Title: Lamin-B2 (I79_013862) in Cricetulus griseus

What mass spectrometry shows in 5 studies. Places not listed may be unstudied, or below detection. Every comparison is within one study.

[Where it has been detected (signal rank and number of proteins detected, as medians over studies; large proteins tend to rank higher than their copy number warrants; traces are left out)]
CHO-K1GS cells | no. 190 of 4700 (1 study)
CHO-K1 cells | no. 840 of 3700 (4 studies, 390 to 1200)

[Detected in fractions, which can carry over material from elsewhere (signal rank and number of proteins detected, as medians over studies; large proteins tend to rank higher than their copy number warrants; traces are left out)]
CHO cells, culture medium | no. 390 of 1400 (1 study)